Small molecules identified in eggplant (Solanum melongena) fruit by positive-mode LC-MS/MS

Whole eggplant fruits were extracted with ethanol and analysed by reversed-phase LC-MS/MS in positive ion mode. Compounds were named by library matching of fragment spectra, which captures only part of the fruit's chemistry.

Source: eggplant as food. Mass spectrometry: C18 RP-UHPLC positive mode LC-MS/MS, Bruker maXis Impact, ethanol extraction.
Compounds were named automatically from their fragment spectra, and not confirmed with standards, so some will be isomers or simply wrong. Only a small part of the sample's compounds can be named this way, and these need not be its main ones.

Feruloylputrescine
Glycerophosphocholine
Phenylalanine
Solasodine
Tryptophan
Tyrosine

Solasodine is the steroidal alkaloid aglycone typical of eggplant and other Solanum species. Feruloylputrescine is a phenolic amide also found in related nightshades.